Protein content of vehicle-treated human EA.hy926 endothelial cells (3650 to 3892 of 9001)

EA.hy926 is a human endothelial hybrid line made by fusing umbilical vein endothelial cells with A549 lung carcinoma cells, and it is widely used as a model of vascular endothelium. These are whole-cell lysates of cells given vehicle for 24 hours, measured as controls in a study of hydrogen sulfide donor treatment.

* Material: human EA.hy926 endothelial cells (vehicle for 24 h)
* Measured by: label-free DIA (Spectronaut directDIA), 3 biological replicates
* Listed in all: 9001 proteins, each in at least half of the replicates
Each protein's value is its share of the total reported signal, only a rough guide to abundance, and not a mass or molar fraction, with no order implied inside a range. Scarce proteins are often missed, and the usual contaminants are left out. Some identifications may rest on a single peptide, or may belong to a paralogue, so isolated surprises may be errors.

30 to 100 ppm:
gene,accession,protein
AAK1,A0A096LP25,AP2 associated kinase 1
ABCF3,Q9NUQ8,ATP-binding cassette sub-family F member 3
ACTR6,Q9GZN1,Actin-related protein 6
AKT1S1,Q96B36,Proline-rich AKT1 substrate 1
ANKRD28,O15084,Serine/threonine-protein phosphatase 6 regulatory ankyrin repeat subunit A
ARB2A,Q8WUF8,Cotranscriptional regulator ARB2A
ARHGEF28,Q8N1W1,Rho guanine nucleotide exchange factor 28
ATE1,A0A8I5KNT9,Arginyl-tRNA--protein transferase 1
ATP6V1H,Q9UI12,V-type proton ATPase subunit H
B3GALT6,Q96L58,"Beta-1,3-galactosyltransferase 6"
B4DGX3,B4DGX3,phosphoribosylaminoimidazolesuccinocarboxamide synthase
B9D1,A0A0B4J223,B9 domain-containing protein 1
BACC1,Q8IXM2,BPTF-associated chromatin complex component 1
BBX,Q8WY36,HMG box transcription factor BBX
BCL2L13,Q9BXK5,Bcl-2-like protein 13
CACNA2D1,P54289,Voltage-dependent calcium channel subunit alpha-2/delta-1
CASP4,P49662,Caspase-4
CBX4,O00257,E3 SUMO-protein ligase CBX4
CD2AP,Q9Y5K6,CD2-associated protein
CD63,P08962,CD63 antigen
CDK17,Q00537,Cyclin-dependent kinase 17
CIAO3,Q9H6Q4,Cytosolic iron-sulfur assembly component 3
CLASP1,Q7Z460,CLIP-associating protein 1
CLCN7,P51798,H(+)/Cl(-) exchange transporter 7
CNN2,Q99439,Calponin-2
CNRIP1,Q96F85,CB1 cannabinoid receptor-interacting protein 1
COPS3,Q9UNS2,COP9 signalosome complex subunit 3
DAB2,P98082,Disabled homolog 2
DHFR,P00374,Dihydrofolate reductase
DNHD1,Q96M86,Dynein heavy chain domain-containing protein 1
DNTTIP1,Q9H147,Deoxynucleotidyltransferase terminal-interacting protein 1
EHBP1,Q8NDI1,EH domain-binding protein 1
EIF2B5,Q13144,Translation initiation factor eIF2B subunit epsilon
ELL,P55199,RNA polymerase II elongation factor ELL
ESF1,Q9H501,ESF1 homolog
EXOC8,Q8IYI6,Exocyst complex component 8
FAM20B,O75063,Glycosaminoglycan xylosylkinase
FAM83D,A0A087WXK8,Chromosome 20 open reading frame 129
FGD4,B7Z493,"FYVE, RhoGEF and PH domain containing 4"
FIBP,O43427,Acidic fibroblast growth factor intracellular-binding protein
FRYL,O94915,Protein furry homolog-like
GABPA,Q06546,GA-binding protein alpha chain
GDF15,Q99988,Growth/differentiation factor 15
GOLPH3,Q9H4A6,Golgi phosphoprotein 3
GRAMD1C,Q8IYS0,Protein Aster-C
GTF2A1,P52655,Transcription initiation factor IIA subunit 1
HDAC7,Q8WUI4,Histone deacetylase 7
HEL-176,V9HVZ7,"Actin, cytoplasmic 2"
HNRNPLL,Q8WVV9,Heterogeneous nuclear ribonucleoprotein L-like
ILVBL,A1L0T0,2-hydroxyacyl-CoA lyase 2
INCENP,Q9NQS7,Inner centromere protein
IRAK2,O43187,Interleukin-1 receptor-associated kinase-like 2
ISCA2,Q86U28,"Iron-sulfur cluster assembly 2 homolog, mitochondrial"
ISCU,Q9H1K1,Iron-sulfur cluster assembly enzyme ISCU
KAT2A,Q92830,Histone acetyltransferase KAT2A
KNOP1,Q1ED39,Lysine-rich nucleolar protein 1
LAMP2,P13473,Lysosome-associated membrane glycoprotein 2
LETMD1,Q6P1Q0,LETM1 domain-containing protein 1
LLGL1,Q15334,Lethal(2) giant larvae protein homolog 1
LRRC57,Q8N9N7,Leucine-rich repeat-containing protein 57
MAP4K5,Q9Y4K4,Mitogen-activated protein kinase kinase kinase kinase 5
MORF4L1,A5D8W6,Mortality factor 4 like 1
MPV17,A0A0S2Z466,Protein Mpv17
MRPS18B,Q9Y676,Small ribosomal subunit protein mS40
NAGLU,P54802,Alpha-N-acetylglucosaminidase
NCAPG,Q9BPX3,Condensin complex subunit 3
NCOR1,H0Y459,Nuclear receptor corepressor 1
NDE1,Q9NXR1,Nuclear distribution protein nudE homolog 1
NEDD4,P46934,E3 ubiquitin-protein ligase NEDD4
NEK7,Q8TDX7,Serine/threonine-protein kinase Nek7
NFKB1,P19838,Nuclear factor NF-kappa-B p105 subunit
NOP9,Q86U38,Nucleolar protein 9
NUMBL,Q9Y6R0,Numb-like protein
OSBPL5,Q9H0X9,Oxysterol-binding protein-related protein 5
PBRM1,Q86U86,Protein polybromo-1
PCID2,Q5JVF3,PCI domain-containing protein 2
PCYOX1L,Q8NBM8,Prenylcysteine oxidase 1-like
PGP,A6NDG6,Glycerol-3-phosphate phosphatase
PIK3R4,Q99570,Phosphoinositide 3-kinase regulatory subunit 4
PNPLA8,Q9NP80,Calcium-independent phospholipase A2-gamma
POLR2I,P36954,DNA-directed RNA polymerase II subunit RPB9
PPP1CB,P62140,Serine/threonine-protein phosphatase PP1-beta catalytic subunit
PREX1,Q8TCU6,"Phosphatidylinositol 3,4,5-trisphosphate-dependent Rac exchanger 1 protein"
PTPN2,P17706,Tyrosine-protein phosphatase non-receptor type 2
PUM3,Q15397,Pumilio homolog 3
RAB27A,P51159,Ras-related protein Rab-27A
RABGAP1L,A0A804HKD7,RAB GTPase activating protein 1 like
RASA1,P20936,Ras GTPase-activating protein 1
RBM19,Q9Y4C8,Probable RNA-binding protein 19
RTL8C,A6ZKI3,Retrotransposon Gag-like protein 8C
SDAD1,Q9NVU7,Protein SDA1 homolog
SDSL,Q96GA7,Serine dehydratase-like
SEC23B,Q15437,Protein transport protein Sec23B
SLC16A1,P53985,Monocarboxylate transporter 1
SLC38A1,Q9H2H9,Sodium-coupled neutral amino acid symporter 1
SLC8B1,Q6J4K2,Mitochondrial sodium/calcium exchanger protein
SNX27,Q96L92,Sorting nexin-27
SPTLC2,O15270,Serine palmitoyltransferase 2
STK38L,Q9Y2H1,Serine/threonine-protein kinase 38-like
TARS2,Q9BW92,"Threonine--tRNA ligase, mitochondrial"
TFB2M,Q9H5Q4,"Dimethyladenosine transferase 2, mitochondrial"
TRAPPC12,Q8WVT3,Trafficking protein particle complex subunit 12
TSPAN6,O43657,Tetraspanin-6
TSR3,Q9UJK0,18S rRNA aminocarboxypropyltransferase
TUBA4A,C9JJQ8,Tubulin alpha chain
TUBGCP3,Q96CW5,Gamma-tubulin complex component 3
TUSC2,O75896,Tumor suppressor candidate 2
UBTD1,Q9HAC8,Ubiquitin domain-containing protein 1
UBXN7,O94888,UBX domain-containing protein 7
VPS4B,O75351,Vacuolar protein sorting-associated protein 4B
WDR46,O15213,WD repeat-containing protein 46
WDR48,Q8TAF3,WD repeat-containing protein 48
WDR55,Q9H6Y2,WD repeat-containing protein 55
XRCC1,P18887,DNA repair protein XRCC1
ZC3H13,Q5T200,Zinc finger CCCH domain-containing protein 13
ZDHHC5,Q9C0B5,Palmitoyltransferase ZDHHC5

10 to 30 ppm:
gene_name,accession,protein_name
A0A494C100,A0A494C100,DNA helicase MCM8
AAMDC,Q9H7C9,Mth938 domain-containing protein
ACBD6,Q9BR61,Acyl-CoA-binding domain-containing protein 6
AGA,P20933,N(4)-(beta-N-acetylglucosaminyl)-L-asparaginase
ANAPC2,Q9UJX6,Anaphase-promoting complex subunit 2
ANO6,Q4KMQ2,Anoctamin-6
APOL2,Q9BQE5,Apolipoprotein L2
ARHGAP12,Q8IWW6,Rho GTPase-activating protein 12
ARHGAP35,Q9NRY4,Rho GTPase-activating protein 35
ASS1,P00966,Argininosuccinate synthase
ATP6V0A2,Q9Y487,V-type proton ATPase 116 kDa subunit a 2
B3KND8,B3KND8,"cDNA FLJ14383 fis, clone HEMBA1002035, highly similar to Bromodomain adjacent to zinc finger domain protein 1A"
B4DVD6,B4DVD6,"cDNA FLJ60171, highly similar to Small nuclear ribonucleoprotein-associated protein B"
BBLN,Q9BUW7,Bublin coiled-coil protein
BOLA2,Q9H3K6,BolA-like protein 2
C15orf40,Q8WUR7,UPF0235 protein C15orf40
CCDC12,Q8WUD4,Coiled-coil domain-containing protein 12
CCDC134,Q9H6E4,Coiled-coil domain-containing protein 134
CCDC91,Q7Z6B0,Coiled-coil domain-containing protein 91
CCNK,O75909,Cyclin-K
CDKAL1,Q5VV42,Threonylcarbamoyladenosine tRNA methylthiotransferase
CDKN2AIP,Q9NXV6,CDKN2A-interacting protein
CIZ1,Q9ULV3,Cip1-interacting zinc finger protein
COG1,Q8WTW3,Conserved oligomeric Golgi complex subunit 1
DIP2B,Q9P265,Disco-interacting protein 2 homolog B
DMAC1,Q96GE9,Distal membrane-arm assembly complex protein 1
DOCK1,Q14185,Dedicator of cytokinesis protein 1
DOCK5,Q9H7D0,Dedicator of cytokinesis protein 5
DOHH,Q9BU89,Deoxyhypusine hydroxylase
DYM,Q7RTS9,Dymeclin
DYNLL1,P63167,"Dynein light chain 1, cytoplasmic"
ELP3,Q9H9T3,Elongator complex protein 3
EPN1,Q9Y6I3,Epsin-1
ETV6,P41212,Transcription factor ETV6
FBXL12,Q9NXK8,F-box/LRR-repeat protein 12
FSD1,Q9BTV5,Fibronectin type III and SPRY domain-containing protein 1
GORASP2,Q9H8Y8,Golgi reassembly-stacking protein 2
GRB2,P62993,Growth factor receptor-bound protein 2
GSDME,O60443,Gasdermin-E
GSTZ1,O43708,Maleylacetoacetate isomerase
GTF2H4,Q92759,General transcription factor IIH subunit 4
GUF1,Q8N442,"Translation factor GUF1, mitochondrial"
HAX1,O00165,HCLS1-associated protein X-1
HBS1L,Q9Y450,HBS1-like protein
HIP1R,O75146,Huntingtin-interacting protein 1-related protein
HMGCS1,Q01581,"Hydroxymethylglutaryl-CoA synthase, cytoplasmic"
INTS11,Q5TA45,Integrator complex subunit 11
IRGQ,Q8WZA9,Immunity-related GTPase family Q protein
KCNH2,Q12809,Voltage-gated inwardly rectifying potassium channel KCNH2
KCTD12,Q96CX2,BTB/POZ domain-containing protein KCTD12
KIF1B,O60333,Kinesin-like protein KIF1B
KLC2,Q9H0B6,Kinesin light chain 2
KLHDC4,Q8TBB5,Kelch domain-containing protein 4
LAMTOR2,Q9Y2Q5,Ragulator complex protein LAMTOR2
LAMTOR3,Q9UHA4,Ragulator complex protein LAMTOR3
LRRC8C,Q8TDW0,Volume-regulated anion channel subunit LRRC8C
LRSAM1,Q6UWE0,E3 ubiquitin-protein ligase LRSAM1
LXN,Q9BS40,Latexin
MAGED1,Q9Y5V3,Melanoma-associated antigen D1
MCAT,Q8IVS2,"Malonyl-CoA-acyl carrier protein transacylase, mitochondrial"
MCU,Q8NE86,"Calcium uniporter protein, mitochondrial"
MED12,Q93074,Mediator of RNA polymerase II transcription subunit 12
MED20,Q9H944,Mediator of RNA polymerase II transcription subunit 20
MGRN1,O60291,E3 ubiquitin-protein ligase MGRN1
MIA2,Q96PC5,Melanoma inhibitory activity protein 2
MIER1,Q8N108,Mesoderm induction early response protein 1
MLLT11,Q13015,Protein AF1q
MMP1,P03956,Interstitial collagenase
MPST,P25325,3-mercaptopyruvate sulfurtransferase
MRI1,Q9BV20,Methylthioribose-1-phosphate isomerase
MRM3,Q9HC36,"rRNA methyltransferase 3, mitochondrial"
MRPS5,P82675,Small ribosomal subunit protein uS5m
MRPS6,P82932,Small ribosomal subunit protein bS6m
MTFR2,Q6P444,Mitochondrial fission regulator 2
MYO18A,Q92614,Unconventional myosin-XVIIIa
NDUFA7,O95182,NADH dehydrogenase [ubiquinone] 1 alpha subcomplex subunit 7
NDUFAF7,Q7L592,"Protein arginine methyltransferase NDUFAF7, mitochondrial"
NGLY1,Q96IV0,Peptide-N(4)-(N-acetyl-beta-glucosaminyl)asparagine amidase
NME7,Q9Y5B8,Nucleoside diphosphate kinase homolog 7
NR2C2,P49116,Nuclear receptor subfamily 2 group C member 2
NUBPL,Q8TB37,Iron-sulfur cluster transfer protein NUBPL
NUSAP1,Q9BXS6,Nucleolar and spindle-associated protein 1
OSBPL1A,Q9BXW6,Oxysterol-binding protein-related protein 1
OSGEPL1,Q9H4B0,"tRNA N6-adenosine threonylcarbamoyltransferase, mitochondrial"
PALS2,Q9NZW5,Protein PALS2
PC,P11498,"Pyruvate carboxylase, mitochondrial"
PDP1,Q9P0J1,"[Pyruvate dehydrogenase [acetyl-transferring]]-phosphatase 1, mitochondrial"
PDPK1,O15530,3-phosphoinositide-dependent protein kinase 1
PEDS1,A5PLL7,Plasmanylethanolamine desaturase 1
PEX6,Q13608,Peroxisomal ATPase PEX6
PHLDB2,Q86SQ0,Pleckstrin homology-like domain family B member 2
PI4KA,P42356,Phosphatidylinositol 4-kinase alpha
PLA2G15,Q8NCC3,Lysosomal phospholipase A and acyltransferase
PLXNB2,O15031,Plexin-B2
POP4,O95707,Ribonuclease P protein subunit p29
PPP1R10,Q96QC0,Serine/threonine-protein phosphatase 1 regulatory subunit 10
Q6ZWL1,Q6ZWL1,"cDNA FLJ16017 fis, clone TESTI2002618, weakly similar to ADAM 2"
Q8N282,Q8N282,"cDNA FLJ33802 fis, clone CTONG2000452, highly similar to Development- and differentiation-enhancing factor 2"
QTRT2,Q9H974,Queuine tRNA-ribosyltransferase accessory subunit 2
RAB4B,P61018,Ras-related protein Rab-4B
RAB8B,Q92930,Ras-related protein Rab-8B
RAD18,Q9NS91,E3 ubiquitin-protein ligase RAD18
RBM3,P98179,RNA-binding protein 3
RBMX2,Q9Y388,"RNA-binding motif protein, X-linked 2"
REPIN1,Q9BWE0,DNA-binding protein REPIN1
RPP25L,Q8N5L8,Ribonuclease P protein subunit p25-like protein
SAP130,Q9H0E3,Histone deacetylase complex subunit SAP130
SDC4,P31431,Syndecan-4
SENP1,Q9P0U3,Sentrin-specific protease 1
SFSWAP,Q12872,"Splicing factor, suppressor of white-apricot homolog"
SGMS2,Q8NHU3,Phosphatidylcholine:ceramide cholinephosphotransferase 2
SIAE,Q9HAT2,Sialate O-acetylesterase
SLC44A1,Q8WWI5,Choline transporter-like protein 1
TAP1,Q03518,Antigen peptide transporter 1
TASOR,Q9UK61,Protein TASOR
TBC1D17,Q9HA65,TBC1 domain family member 17
TCEAL6,Q6IPX3,Transcription elongation factor A protein-like 6
TFIP11,Q9UBB9,Tuftelin-interacting protein 11
TIMM29,Q9BSF4,Mitochondrial import inner membrane translocase subunit Tim29
TPBG,Q13641,Trophoblast glycoprotein
TRIM24,O15164,Transcription intermediary factor 1-alpha
TRIM5,Q9C035,Tripartite motif-containing protein 5
TSEN54,Q7Z6J9,tRNA-splicing endonuclease subunit Sen54
WDR82,Q6UXN9,WD repeat-containing protein 82
WRNIP1,Q96S55,ATPase WRNIP1
ZBTB38,Q8NAP3,Zinc finger and BTB domain-containing protein 38
ZMIZ1,Q9ULJ6,Zinc finger MIZ domain-containing protein 1